# Q8SD00 (PHIKZ162) in Pseudomonas phage phiKZ

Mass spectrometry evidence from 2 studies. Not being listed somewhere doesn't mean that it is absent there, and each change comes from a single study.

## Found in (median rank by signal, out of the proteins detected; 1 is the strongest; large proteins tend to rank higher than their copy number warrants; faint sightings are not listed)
- cultured cells (Pseudomonas aeruginosa with Pseudomonas phage phiKZ) | #670 of 3000 (2 studies, 240 to 1100)
- cultured cells | #2100 of 3300 (1 study)

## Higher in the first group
- Pseudomonas aeruginosa cells grown in culture; phiKZ infection (5 min) vs uninfected, without Juk: 4.4x (n=3)